Neurospora crassa hat-2 Histone acetyltransferase type B subunit 2 [Q7S7N3]

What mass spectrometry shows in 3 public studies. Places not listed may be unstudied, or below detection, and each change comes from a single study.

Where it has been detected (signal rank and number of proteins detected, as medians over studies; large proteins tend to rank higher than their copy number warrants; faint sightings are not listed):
  conidia [no. 900 of 3600 (1 study)]
  cultured cells [no. 900 of 3200 (2 studies, 780 to 1000)]
  mycelium [no. 1200 of 3600 (1 study)]